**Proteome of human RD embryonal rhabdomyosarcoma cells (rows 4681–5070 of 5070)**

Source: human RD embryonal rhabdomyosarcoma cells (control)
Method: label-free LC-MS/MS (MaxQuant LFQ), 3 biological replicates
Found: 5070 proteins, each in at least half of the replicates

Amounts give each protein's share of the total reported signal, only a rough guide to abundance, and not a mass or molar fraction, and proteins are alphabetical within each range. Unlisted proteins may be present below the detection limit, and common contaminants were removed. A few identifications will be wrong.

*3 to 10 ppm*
symbol,protein_name
ABCD1,ATP-binding cassette sub-family D member 1
AGAP1,"Arf-GAP with GTPase, ANK repeat and PH domain-containing protein 1"
AGTRAP,Type-1 angiotensin II receptor-associated protein
ALDH5A1,"Succinate-semialdehyde dehydrogenase, mitochondrial"
APOBEC3F,DNA dC->dU-editing enzyme APOBEC-3F
ARID3A,AT-rich interactive domain-containing protein 3A
CANT1,Soluble calcium-activated nucleotidase 1
CCDC12,Coiled-coil domain-containing protein 12
CCPG1,Cell cycle progression protein 1
CDC42EP1,Cdc42 effector protein 1
CFAP36,Cilia- and flagella-associated protein 36
CHMP3,Charged multivesicular body protein 3
COQ3,"Ubiquinone biosynthesis O-methyltransferase, mitochondrial"
CRYZL1,Quinone oxidoreductase-like protein 1
CSPG4,Chondroitin sulfate proteoglycan 4
DACH1,Dachshund homolog 1
DTX3L,E3 ubiquitin-protein ligase DTX3L
DYRK1A/DYRK1B,Dual specificity tyrosine-phosphorylation-regulated kinase 1A
ERAP2,Endoplasmic reticulum aminopeptidase 2
ESS2,Splicing factor ESS-2 homolog
FMNL3,Formin-like protein 3
GLI1,Zinc finger protein GLI1
GPN3,GPN-loop GTPase 3
GPS2,G protein pathway suppressor 2
GSTZ1,Maleylacetoacetate isomerase
IAH1,Isoamyl acetate-hydrolyzing esterase 1 homolog
ITGA3,Integrin alpha-3
MED25,Mediator of RNA polymerase II transcription subunit 25
MED29,Mediator of RNA polymerase II transcription subunit 29
METTL2A,tRNA N(3)-cytidine methyltransferase METTL2A
MRM2,"rRNA methyltransferase 2, mitochondrial"
MT-CO1,Cytochrome c oxidase subunit 1
NEDD4L,E3 ubiquitin-protein ligase NEDD4-like
NRF1,Nuclear respiratory factor 1
PAK1,Serine/threonine-protein kinase PAK 1
PARP2,Poly [ADP-ribose] polymerase 2
PARVB,Beta-parvin
PCDHB3/PCDHB8/PCDHB7/…,Protocadherin beta-3
PHF12,PHD finger protein 12
PHLDA1,Pleckstrin homology-like domain family A member 1
PMF1,Polyamine-modulated factor 1
PRKAG1,5'-AMP-activated protein kinase subunit gamma-1
PRKD1,Serine/threonine-protein kinase D1
RCE1,CAAX prenyl protease 2
RECK,Reversion-inducing cysteine-rich protein with Kazal motifs
RHOB,Rho-related GTP-binding protein RhoB
SELENOM,Selenoprotein M
SLC20A1,Sodium-dependent phosphate transporter 1
SLC38A10,Solute carrier family 38 member 10
SP110,Sp110 nuclear body protein
TAPBPL,Tapasin-related protein
TCF3,Transcription factor E2-alpha
TSEN15,tRNA-splicing endonuclease subunit Sen15
TYW3,tRNA wybutosine-synthesizing protein 3 homolog
UBE2L6,Ubiquitin/ISG15-conjugating enzyme E2 L6
VPS37B,Vacuolar protein sorting-associated protein 37B
XYLT2,Xylosyltransferase 2
ZC3H8,Zinc finger CCCH domain-containing protein 8

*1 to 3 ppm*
gene,name
ABCD4,Lysosomal cobalamin transporter ABCD4
ABHD5,1-acylglycerol-3-phosphate O-acyltransferase ABHD5
ABI1,Abl interactor 1
ADAM15,Disintegrin and metalloproteinase domain-containing protein 15
ADO,2-aminoethanethiol dioxygenase
ALG13,UDP-N-acetylglucosamine transferase subunit ALG13
ALKBH7,"Alpha-ketoglutarate-dependent dioxygenase alkB homolog 7, mitochondrial"
ANAPC10,Anaphase-promoting complex subunit 10
ANKZF1,tRNA endonuclease ANKZF1
ARFGEF2,Brefeldin A-inhibited guanine nucleotide-exchange protein 2
ARFRP1,ADP-ribosylation factor-related protein 1
ARHGAP31,Rho GTPase-activating protein 31
ARHGAP35,Rho GTPase-activating protein 35
ARHGEF5,Rho guanine nucleotide exchange factor 5
ARHGEF6,Rho guanine nucleotide exchange factor 6
ARL2BP,ADP-ribosylation factor-like protein 2-binding protein
ARMCX2,Armadillo repeat-containing X-linked protein 2
ARSA,Arylsulfatase A
ASMTL,Probable bifunctional dTTP/UTP pyrophosphatase/methyltransferase protein
ASPSCR1,Tether containing UBX domain for GLUT4
ATL1,Atlastin-1
ATPAF2,ATP synthase mitochondrial F1 complex assembly factor 2
AXL,Tyrosine-protein kinase receptor UFO
B4GALT1,"Beta-1,4-galactosyltransferase 1"
BAD,Bcl2-associated agonist of cell death
BANP,Protein BANP
BCAR1,Breast cancer anti-estrogen resistance protein 1
BIRC6,Dual E2 ubiquitin-conjugating enzyme/E3 ubiquitin-protein ligase BIRC6
BLOC1S1,Biogenesis of lysosome-related organelles complex 1 subunit 1
BLOC1S2,Biogenesis of lysosome-related organelles complex 1 subunit 2
BRD2,Bromodomain-containing protein 2
BROX,BRO1 domain-containing protein BROX
BTN3A3/BTN3A2/BTN3A1,Butyrophilin subfamily 3 member A3
C11orf68,UPF0696 protein C11orf68
C17orf75,Protein Njmu-R1
C1orf198,Uncharacterized protein C1orf198
CAAP1,Caspase activity and apoptosis inhibitor 1
CASP6,Caspase-6
CCDC43,Coiled-coil domain-containing protein 43
CCDC93,Coiled-coil domain-containing protein 93
CD109,CD109 antigen
CD58,Lymphocyte function-associated antigen 3
CDC20,Cell division cycle protein 20 homolog
CDC42EP3,Cdc42 effector protein 3
CDC42EP4,Cdc42 effector protein 4
CDK8/CDK19,Cyclin-dependent kinase 8
CENPH,Centromere protein H
CENPP,Centromere protein P
CEP41,Centrosomal protein of 41 kDa
CERT1,Ceramide transfer protein
CHEK1,Serine/threonine-protein kinase Chk1
CHPF,Chondroitin sulfate synthase 2
CHTF18,Chromosome transmission fidelity protein 18 homolog
CIAO2A,Cytosolic iron-sulfur assembly component 2A
CLASRP,CLK4-associating serine/arginine rich protein
CLCN3,H(+)/Cl(-) exchange transporter 3
CLTCL1,Clathrin heavy chain 2
CNOT11,CCR4-NOT transcription complex subunit 11
CNOT6L/CNOT6,CCR4-NOT transcription complex subunit 6-like
COG6,Conserved oligomeric Golgi complex subunit 6
COG8,Conserved oligomeric Golgi complex subunit 8
COL26A1,Collagen alpha-1(XXVI) chain
COL8A1,Collagen alpha-1(VIII) chain
COMMD3,COMM domain-containing protein 3
COX16,"Cytochrome c oxidase assembly protein COX16 homolog, mitochondrial"
CPNE8,Copine-8
CSNK1E,Casein kinase I isoform epsilon
CTAG2,Cancer/testis antigen 2
CUEDC2,CUE domain-containing protein 2
CYP27A1,"Sterol 26-hydroxylase, mitochondrial"
DAB2,Disabled homolog 2
DCP1A,mRNA-decapping enzyme 1A
DCTN5,Dynactin subunit 5
DDB2,DNA damage-binding protein 2
DDX55,ATP-dependent RNA helicase DDX55
DDX59,Probable ATP-dependent RNA helicase DDX59
DDX60,Probable ATP-dependent RNA helicase DDX60
DGKE,Diacylglycerol kinase epsilon
DHRS13,Dehydrogenase/reductase SDR family member 13
DHX35,Probable ATP-dependent RNA helicase DHX35
DNAJA4,DnaJ homolog subfamily A member 4
DNAJC1,DnaJ homolog subfamily C member 1
DNMBP,Dynamin-binding protein
DOHH,Deoxyhypusine hydroxylase
DUS2,tRNA-dihydrouridine(20) synthase [NAD(P)+]-like
ELMO2,Engulfment and cell motility protein 2
ENGASE,Cytosolic endo-beta-N-acetylglucosaminidase
ENTPD6,Ectonucleoside triphosphate diphosphohydrolase 6
EPN2,Epsin-2
EXOC5,Exocyst complex component 5
FADS2,Acyl-CoA 6-desaturase
FAM120B,Constitutive coactivator of peroxisome proliferator-activated receptor gamma
FAM120C,Constitutive coactivator of PPAR-gamma-like protein 2
FAM177A1,Protein FAM177A1
FARS2,"Phenylalanine--tRNA ligase, mitochondrial"
FBLIM1,Filamin-binding LIM protein 1
FBXL20,F-box/LRR-repeat protein 20
FHIP2A,FHF complex subunit HOOK interacting protein 2A
FOXRED2,FAD-dependent oxidoreductase domain-containing protein 2
FTH1,Ferritin heavy chain
FUCA1,Tissue alpha-L-fucosidase
FUCA2,Plasma alpha-L-fucosidase
GET1,Guided entry of tail-anchored proteins factor 1
GET4,Golgi to ER traffic protein 4 homolog
GFPT2,Glutamine--fructose-6-phosphate aminotransferase [isomerizing] 2
GHDC,GH3 domain-containing protein
GNB1L,Guanine nucleotide-binding protein subunit beta-like protein 1
GNPNAT1,Glucosamine 6-phosphate N-acetyltransferase
GON7,EKC/KEOPS complex subunit GON7
GPM6B,Neuronal membrane glycoprotein M6-b
GPNMB,Transmembrane glycoprotein NMB
GPR180,Integral membrane protein GPR180
GPSM2,G-protein-signaling modulator 2
GRIPAP1,GRIP1-associated protein 1
GTF2H1,General transcription factor IIH subunit 1
GTPBP8,GTP-binding protein 8
H6PD,GDH/6PGL endoplasmic bifunctional protein
HAGH,"Hydroxyacylglutathione hydrolase, mitochondrial"
HECTD3,E3 ubiquitin-protein ligase HECTD3
HERC4,Probable E3 ubiquitin-protein ligase HERC4
HIC2,Hypermethylated in cancer 2 protein
HLA-C,"HLA class I histocompatibility antigen, C alpha chain"
HSPB8,Heat shock protein beta-8
IFT25,Intraflagellar transport protein 25 homolog
INO80E,INO80 complex subunit E
INPP1,Inositol polyphosphate 1-phosphatase
INPP5F,Phosphatidylinositide phosphatase SAC2
ITM2C,Integral membrane protein 2C
JUN,Transcription factor Jun
JUND,Transcription factor JunD
KANK1,KN motif and ankyrin repeat domain-containing protein 1
KDM5B,Lysine-specific demethylase 5B
KHDC4,KH homology domain-containing protein 4
KIF3A,Kinesin-like protein KIF3A
KIFBP,KIF-binding protein
LCMT1,Leucine carboxyl methyltransferase 1
LIMD1,LIM domain-containing protein 1
LLGL1,Lethal(2) giant larvae protein homolog 1
LRRC8C,Volume-regulated anion channel subunit LRRC8C
LYPLAL1,Lysophospholipase-like protein 1
LZTFL1,Leucine zipper transcription factor-like protein 1
MAPRE2,Microtubule-associated protein RP/EB family member 2
MCFD2,Multiple coagulation factor deficiency protein 2
MDK,Midkine
ME1,NADP-dependent malic enzyme
MEA1,Male-enhanced antigen 1
MECP2,Methyl-CpG-binding protein 2
MED28,Mediator of RNA polymerase II transcription subunit 28
MED30,Mediator of RNA polymerase II transcription subunit 30
MED8,Mediator of RNA polymerase II transcription subunit 8
MEF2D,Myocyte-specific enhancer factor 2D
METTL16,RNA N(6)-adenosine-methyltransferase METTL16
MFSD5,Molybdate-anion transporter
MICAL2,[F-actin]-monooxygenase MICAL2
MIEF1,Mitochondrial dynamics protein MIEF1
MIER1,Mesoderm induction early response protein 1
MKLN1,Muskelin
MMACHC,Cyanocobalamin reductase / alkylcobalamin dealkylase
MOCS3,Adenylyltransferase and sulfurtransferase MOCS3
MRFAP1,MORF4 family-associated protein 1
MT-ND1,NADH-ubiquinone oxidoreductase chain 1
MTARC2,Mitochondrial amidoxime reducing component 2
MTCL2,Microtubule cross-linking factor 2
MTSS2,Protein MTSS 2
MYEF2,Myelin expression factor 2
MYO18B,Unconventional myosin-XVIIIb
MYO1E,Unconventional myosin-Ie
NCKIPSD,NCK-interacting protein with SH3 domain
NF1,Neurofibromin
NF2,Merlin
NKTR,NK-tumor recognition protein
NT5C,"5'(3')-deoxyribonucleotidase, cytosolic type"
NUBP2,Cytosolic Fe-S cluster assembly factor NUBP2
NUBPL,Iron-sulfur cluster transfer protein NUBPL
ORC6,Origin recognition complex subunit 6
ORMDL3,ORM1-like protein 3
OTUD4,OTU domain-containing protein 4
PACS1,Phosphofurin acidic cluster sorting protein 1
PAG1,Phosphoprotein associated with glycosphingolipid-enriched microdomains 1
PARP14,Protein mono-ADP-ribosyltransferase PARP14
PATZ1,"POZ-, AT hook-, and zinc finger-containing protein 1"
PCBP4,Poly(rC)-binding protein 4
PCIF1,mRNA (2'-O-methyladenosine-N(6)-)-methyltransferase
PDK2,"[Pyruvate dehydrogenase (acetyl-transferring)] kinase isozyme 2, mitochondrial"
PDK3,"[Pyruvate dehydrogenase (acetyl-transferring)] kinase isozyme 3, mitochondrial"
PDZD8,PDZ domain-containing protein 8
PECR,Peroxisomal trans-2-enoyl-CoA reductase
PEX1,Peroxisomal ATPase PEX1
PI4K2B,Phosphatidylinositol 4-kinase type 2-beta
PITPNA,Phosphatidylinositol transfer protein alpha isoform
PKD2,Polycystin-2
PLK1,Serine/threonine-protein kinase PLK1
PLXND1,Plexin-D1
PNKD,Probable thioesterase PNKD
POLR3A,DNA-directed RNA polymerase III subunit RPC1
POLR3F,DNA-directed RNA polymerase III subunit RPC6
POMGNT1,"Protein O-linked-mannose beta-1,2-N-acetylglucosaminyltransferase 1"
PPP1R12C,Protein phosphatase 1 regulatory subunit 12C
PPP1R9B,Neurabin-2
PRKAR1B,cAMP-dependent protein kinase type I-beta regulatory subunit
PRMT6,Protein arginine N-methyltransferase 6
PROM1,Prominin-1
PTAR1,Protein prenyltransferase alpha subunit repeat-containing protein 1
PUDP,Pseudouridine-5'-phosphatase
PUM2,Pumilio homolog 2
PUS3,tRNA pseudouridine(38/39) synthase
PXMP4,Peroxisomal membrane protein 4
QSER1,Glutamine and serine-rich protein 1
RAB11FIP5,Rab11 family-interacting protein 5
RAB3A/RAB3C,Ras-related protein Rab-3A
RAB4B,Ras-related protein Rab-4B
RABGEF1,Rab5 GDP/GTP exchange factor
RANBP9,Ran-binding protein 9
RBMS2,"RNA-binding motif, single-stranded-interacting protein 2"
RDH10,Retinol dehydrogenase 10
RFTN1,Raftlin
RHBDD1,Rhomboid-related protein 4
RIMOC1,RAB7A-interacting MON1-CCZ1 complex subunit 1
RNASET2,Ribonuclease T2
RNF169,E3 ubiquitin-protein ligase RNF169
RNF25,E3 ubiquitin-protein ligase RNF25
RPTOR,Regulatory-associated protein of mTOR
RUFY3,Protein RUFY3
RYR1,Ryanodine receptor 1
SAMD4A,Protein Smaug homolog 1
SBNO1/SBNO2,Protein strawberry notch homolog 1
SEMA3C,Semaphorin-3C
SERPINB8,Serpin B8
SERPINE1,Plasminogen activator inhibitor 1
SERPINF1,Pigment epithelium-derived factor
SETD1A,Histone-lysine N-methyltransferase SETD1A
SHMT1,"Serine hydroxymethyltransferase, cytosolic"
SINHCAF,SIN3-HDAC complex-associated factor
SLC1A4,Neutral amino acid transporter A
SLC25A16,Solute carrier family 25 member 16
SLC25A51/SLC25A52,Mitochondrial nicotinamide adenine dinucleotide transporter SLC25A51
SLC26A2,Sulfate transporter
SLC7A11,Cystine/glutamate transporter
SLFN11,Schlafen family member 11
SMARCA2,SWI/SNF-related matrix-associated actin-dependent regulator of chromatin subfamily A member 2
SMG8,Nonsense-mediated mRNA decay factor SMG8
SMG9,Nonsense-mediated mRNA decay factor SMG9
SMPD1,Sphingomyelin phosphodiesterase
SNAPIN,SNARE-associated protein Snapin
SNX18,Sorting nexin-18
SNX4,Sorting nexin-4
SNX8,Sorting nexin-8
SORCS1,VPS10 domain-containing receptor SorCS1
SPAG5,Sperm-associated antigen 5
SPATS2,Spermatogenesis-associated serine-rich protein 2
SPHK2,Sphingosine kinase 2
SPOCK2,Testican-2
SRPK1,SRSF protein kinase 1
ST6GALNAC4,"Alpha-N-acetyl-neuraminyl-2,3-beta-galactosyl-1,3-N-acetyl-galactosaminide alpha-2,6-sialyltransferase"
STIM2,Stromal interaction molecule 2
STK10,Serine/threonine-protein kinase 10
SUMF1,Formylglycine-generating enzyme
SYNPO2,Synaptopodin-2
TAF7,Transcription initiation factor TFIID subunit 7
TAX1BP3,Tax1-binding protein 3
TBC1D10B,TBC1 domain family member 10B
TBC1D2,TBC1 domain family member 2A
TBC1D9B,TBC1 domain family member 9B
TCEAL3/TCEAL6/TCEAL5,Transcription elongation factor A protein-like 3
THADA,tRNA (32-2'-O)-methyltransferase regulator THADA
TIMM22,Mitochondrial import inner membrane translocase subunit Tim22
TIPIN,TIMELESS-interacting protein
TMEM222,Transmembrane protein 222
TMPPE,Transmembrane protein with metallophosphoesterase domain
TMT1A,Thiol S-methyltransferase TMT1A
TNRC6B,Trinucleotide repeat-containing gene 6B protein
TPM1,Tropomyosin alpha-1 chain
TPRG1L,Tumor protein p63-regulated gene 1-like protein
TRAPPC12,Trafficking protein particle complex subunit 12
TRIM2,Tripartite motif-containing protein 2
TRIM22,E3 ubiquitin-protein ligase TRIM22
TRMT2A,tRNA (uracil-5-)-methyltransferase homolog A
TRPT1,tRNA 2'-phosphotransferase 1
TTC5,Tetratricopeptide repeat protein 5
TUBGCP3,Gamma-tubulin complex component 3
TWNK,Twinkle mtDNA helicase
TYW1/TYW1B,S-adenosyl-L-methionine-dependent tRNA 4-demethylwyosine synthase TYW1
UBAC1,Ubiquitin-associated domain-containing protein 1
UBE2J2,Ubiquitin-conjugating enzyme E2 J2
UBR1,E3 ubiquitin-protein ligase UBR1
UEVLD,Ubiquitin-conjugating enzyme E2 variant 3
UGGT2,UDP-glucose:glycoprotein glucosyltransferase 2
UIMC1,BRCA1-A complex subunit RAP80
UPP1,Uridine phosphorylase 1
USP16,Ubiquitin carboxyl-terminal hydrolase 16
VPS13A,Intermembrane lipid transfer protein VPS13A
VPS16,Vacuolar protein sorting-associated protein 16 homolog
VPS18,Vacuolar protein sorting-associated protein 18 homolog
VPS50,Syndetin
WDR13,WD repeat-containing protein 13
WDR59,GATOR2 complex protein WDR59
WIPI2,WD repeat domain phosphoinositide-interacting protein 2
YBEY,Endoribonuclease YbeY
YPEL5,Protein yippee-like 5
YTHDC2,3'-5' RNA helicase YTHDC2
ZBTB10,Zinc finger and BTB domain-containing protein 10
ZBTB33,Transcriptional regulator Kaiso
ZC3H7B,Zinc finger CCCH domain-containing protein 7B
ZCRB1,Zinc finger CCHC-type and RNA-binding motif-containing protein 1
ZDHHC3,Palmitoyltransferase ZDHHC3
ZKSCAN8,Zinc finger protein with KRAB and SCAN domains 8
ZNF189,Zinc finger protein 189
ZNF217,Zinc finger protein 217
ZNF574,Zinc finger protein 574
ZNF8,Zinc finger protein 8

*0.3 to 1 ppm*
gene_name,protein
ACTN2,Alpha-actinin-2
ALDH1A1,Aldehyde dehydrogenase 1A1
CCNY,Cyclin-Y
CDK17,Cyclin-dependent kinase 17
CENPO,Centromere protein O
CHSY1,Chondroitin sulfate synthase 1
CYRIA,CYFIP-related Rac1 interactor A
INPP4B,Inositol polyphosphate 4-phosphatase type II
INPP5A,Inositol polyphosphate-5-phosphatase A
KDM2B,Lysine-specific demethylase 2B
KIF1C,Kinesin-like protein KIF1C
NCBP2AS2,Protein NCBP2AS2
NISCH,Nischarin
OSBPL5,Oxysterol-binding protein-related protein 5
PIAS2,E3 SUMO-protein ligase PIAS2
PLD1,Phospholipase D1
PLEKHA6,Pleckstrin homology domain-containing family A member 6
RALGPS2,Ras-specific guanine nucleotide-releasing factor RalGPS2
RNF31,E3 ubiquitin-protein ligase RNF31
SUFU,Suppressor of fused homolog
TCP11L1,T-complex protein 11-like protein 1
TRAM2,Translocating chain-associated membrane protein 2